# RELN Reelin, Homo sapiens

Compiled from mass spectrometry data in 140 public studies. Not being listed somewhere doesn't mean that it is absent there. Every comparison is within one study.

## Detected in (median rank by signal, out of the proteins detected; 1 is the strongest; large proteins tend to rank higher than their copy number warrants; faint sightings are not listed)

dermal microvascular endothelial cells | rank 320 of 6500 (1 study)
cerebrospinal fluid | rank 150 of 740 (30 studies, middle half 100 to 250)
dermal lymphatic endothelial cells | rank 520 of 4600 (1 study)
aqueous humor | rank 250 of 740 (6 studies, 82 to 380)
iPSC-derived retinal pigment epithelium | rank 1400 of 7600 (1 study)
midbrain organoids | rank 1300 of 6300 (1 study)
blood plasma | rank 540 of 1000 (3 studies, 500 to 760)
iPSC-derived neural cells | rank 1600 of 8300 (1 study)
D283 Med cells | rank 2000 of 9600 (1 study)
medulloblastoma tumor | rank 2100 of 8300 (1 study)
liver sinusoidal endothelial cells | rank 2000 of 6800 (1 study)
blood serum | rank 900 of 1300 (1 study)
COR-L24 cells | rank 2400 of 8500 (1 study)
HepG2 cells | rank 2300 of 7200 (15 studies, middle half 1500 to 2900)
SW1710 cells | rank 1400 of 2500 (1 study)
medulloblastoma | rank 2600 of 7700 (2 studies, 2100 to 3200)
embryoid bodies | rank 2400 of 4700 (1 study)
iPSC-derived endothelial cells | rank 2900 of 6700 (1 study)
pancreatic islets | rank 3000 of 6900 (1 study)
exocrine pancreas | rank 2900 of 6700 (1 study)
VL-17A cells | rank 2800 of 6100 (1 study)
Hep3B2.1-7 cells | rank 2900 of 6600 (1 study)
Huh7 cells | rank 3400 of 8700 (4 studies, 310 to 5000)
PC-3 cells | rank 3000 of 6500 (2 studies, 1700 to 4300)
ARPE-19 cells | rank 3400 of 8300 (1 study)
cortical organoids | rank 2600 of 4900 (1 study)
Ewing sarcoma cells | rank 3200 of 7300 (1 study)
iPSC-derived cortical neurons | rank 2800 of 5500 (2 studies, 2800 to 2900)
endothelial colony forming cells | rank 3500 of 8300 (1 study)
HUVEC | rank 3100 of 6000 (1 study)
liver endothelial cells | rank 3700 of 8400 (1 study)
retinal pigment epithelium | rank 3700 of 7100 (1 study)
brain organoids (Homo sapiens with Oropouche virus) | rank 3200 of 5200 (1 study)
HEL92.1.7 cells | rank 3400 of 5800 (1 study)
cerebral organoids | rank 3900 of 6800 (3 studies, 3600 to 4600)
K562 cells | rank 4100 of 7300 (3 studies, 3600 to 5200)
liver | rank 4000 of 7000 (3 studies, 3800 to 5400)
SNU-423 cells | rank 3900 of 6600 (1 study)
HT-1080 cells | rank 4400 of 8200 (1 study)
SK-N-BE(2) cells | rank 4400 of 7600 (1 study)
blood outgrowth endothelial cells | rank 4700 of 8300 (1 study)
choroid plexus organoids | rank 4200 of 6300 (1 study)
TIG-3 cells | rank 4500 of 6700 (1 study)
Huh7 cells (Homo sapiens with Severe acute respiratory syndrome coronavirus 2) | rank 4900 of 7600 (1 study)
kidney endothelial cells | rank 5200 of 8500 (1 study)
prefrontal cortex | rank 5400 of 8500 (1 study)
brain endothelial cells | rank 5500 of 8500 (1 study)
iPSC-derived dopaminergic neurons | rank 5700 of 8800 (1 study)
cardiac endothelial cells | rank 5700 of 8400 (1 study)
MDA-MB-468 cells | rank 6600 of 11000 (1 study)
Merkel cell carcinoma xenograft tumor (Homo sapiens with Mus musculus) | rank 6600 of 11000 (1 study)
LS180 cells | rank 7100 of 11000 (1 study)

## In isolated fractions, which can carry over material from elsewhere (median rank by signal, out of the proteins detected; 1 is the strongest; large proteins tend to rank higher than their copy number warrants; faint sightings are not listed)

MIHA cells, extracellular vesicles | rank 6 of 1800 (1 study)
cerebrospinal fluid, extracellular vesicles | rank 40 of 1300 (1 study)
NCI-H2081 cells, culture medium | rank 49 of 1400 (1 study)
K562 cells, extracellular vesicles | rank 66 of 1200 (1 study)
PANC-1 cells, extracellular vesicles | rank 100 of 2500 (1 study)
RPE-1 cells, culture medium | rank 42 of 410 (1 study)
iPSC-derived cardiomyocytes, culture medium | rank 99 of 1500 (1 study)
cerebral organoids, extracellular vesicles | rank 110 of 1300 (1 study)
HepG2 cells, culture medium | rank 110 of 1100 (1 study)
cerebrospinal fluid, depleted of abundant proteins | rank 96 of 750 (3 studies, 64 to 210)
medulloblastoma cell lines, extracellular vesicles | rank 48 of 180 (1 study)
blood plasma, extracellular vesicles | rank 140 of 1200 (4 studies, 94 to 250)
MRC-5 cells, extracellular vesicles | rank 110 of 830 (1 study)
fibroblasts, culture medium | rank 100 of 620 (1 study)
cerebrospinal fluid, bead-enriched fraction | rank 140 of 880 (1 study)
blood serum, depleted of abundant proteins | rank 170 of 1100 (3 studies, 130 to 300)
WI-26 fibroblasts, culture medium | rank 250 of 2000 (1 study)
HepG2 cells, mitochondria | rank 240 of 1700 (1 study)
HBEC34-KT cells, culture medium | rank 240 of 1400 (1 study)
blood plasma, depleted of abundant proteins | rank 240 of 1000 (3 studies, 150 to 420)
angular gyrus, sarkosyl-insoluble fraction | rank 700 of 7500 (1 study)
ASC52telo cells, extracellular vesicles | rank 1100 of 3700 (1 study)

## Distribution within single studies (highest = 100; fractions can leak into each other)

COR-L24 cells 100

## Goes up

14 days of differentiation (PBS) vs undifferentiated, in human neural stem cells differentiated in culture for 14 days vs human neural stem cells in culture: quantified only in PBS (n=3)
embryoid body differentiation vs undifferentiated stem cells, in embryoid bodies differentiated from human H9 embryonic stem cells vs human H9 embryonic stem cells: 1.8× (n=3)
10 mM FAC vs untreated, in human Huh7 hepatoma cells: 1.5× (n=4)
day 7 of neuronal induction vs undifferentiated iPSCs, in human iPSC-derived cells carrying doxycycline-inducible NGN2, cultured feeder-free: quantified only in Day 7 neurons (n=3)
day 14 of neuronal induction vs undifferentiated iPSCs, in human iPSC-derived cells carrying doxycycline-inducible NGN2, cultured feeder-free: quantified only in Day 14 neurons (n=3)
day 60 vs day 5 of maturation, wild type, in human iPSC-derived cardiomyocytes: 7.3× (n=3)
day 60 vs day 5 of maturation, cTnC D65A mutant, in human iPSC-derived cardiomyocytes: 24× (n=3)
MYLIP knockdown vs non-targeting control, in lysosomes isolated by Lyso-IP from human K562 CRISPRi cells (total lysosomal extract): 1.7× (n=3)
ATP6V1E1 knockdown vs non-targeting control, in lysosomes isolated by Lyso-IP from human K562 CRISPRi cells (total lysosomal extract): 3× (n=3)
imatinib vs untreated in K562, in human K562 chronic myeloid leukemia cells and their imatinib-resistant derivative ImR: 1.8× (n=4)
LIN28A overexpression vs empty vector, in human K562 cells stably transduced with a lentiviral vector: 1.4× (n=3)
100 nM carfilzomib (4 h) vs DMSO, in human OPM2 multiple myeloma cells: 1.5× (n=3)
3 nM carfilzomib (16 h) vs DMSO, in human OPM2 multiple myeloma cells: 1.5× (n=3)
FT671 vs DMSO, undifferentiated, in human SH-SY5Y neuroblastoma cells: 3.7× (n=3)
aging vs control, in human WI-38 fibroblast cells: 4.8×

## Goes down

ITM2B knockdown vs control, in migrasomes purified from human 786-O renal carcinoma cells: 1.5× (n=3)
LPS (24 h) vs untreated, in differentiated polarized monolayers of human ARPE-19 cells: 1.3× (n=3)
prototypic OROV BeAn infection vs mock, in brain organoids derived from human induced pluripotent stem cells: quantified only in Mock (n=3)
novel reassortant OROV infection vs mock, in brain organoids derived from human induced pluripotent stem cells: quantified only in Mock (n=3)
diclofenac plus interleukin-6 vs interleukin-6 alone, in human HepG2 hepatoma cells: 1.7× (n=3)
diclofenac vs DMSO vehicle, in human HepG2 hepatoma cells: 1.7× (n=3)
Inflachromene (5 days) vs untreated, in proliferative early-passage human IMR90 lung fibroblasts: 2.9× (n=3)
hydrogen peroxide (2 h, lysed 24 h later) vs untreated, in proliferative early-passage human IMR90 lung fibroblasts: 1.6× (n=3)
12 h after enzymatic dissociation vs undissociated monolayer, in human induced pluripotent stem cell-derived retinal pigment epithelium monolayers: 1.5× (n=3)
48 h after enzymatic dissociation vs undissociated monolayer, in human induced pluripotent stem cell-derived retinal pigment epithelium monolayers: 1.5× (n=3)
reconditioning with whole blood vs decellularized, in tissue-engineered human veins: 1.4× (n=15)
100 mM ethanol for 48 h vs untreated, in human VL-17A cells (HepG2 derivative overexpressing alcohol dehydrogenase and CYP2E1): 3.1× (n=5)

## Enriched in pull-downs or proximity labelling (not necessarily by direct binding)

miniTurbo-mCherry-p62 proximity labelling vs mCherry-p62 without miniTurbo, in streptavidin pull-downs of biotinylated proteins from human RPE1 cells stably expressing mCherry-p62: 2.1× (n=4)

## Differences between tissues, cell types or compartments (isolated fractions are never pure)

P1 subpopulation vs unfractionated bulk sEVs, in Homo sapiens cardiac progenitor cells extracellular vesicles: quantified only in Bulk sEVs (n=4)
P3 subpopulation vs unfractionated bulk sEVs, in Homo sapiens cardiac progenitor cells extracellular vesicles: 3.8× higher (n=4)
P1 vs P2 subpopulation, in small extracellular vesicles from human cardiac progenitor cell cultures, SEC-separated: quantified only in P2 middle (n=4)
extracellular vesicles vs input CSF, in Homo sapiens cerebrospinal fluid: 3.2× higher (n=2, technical repeats)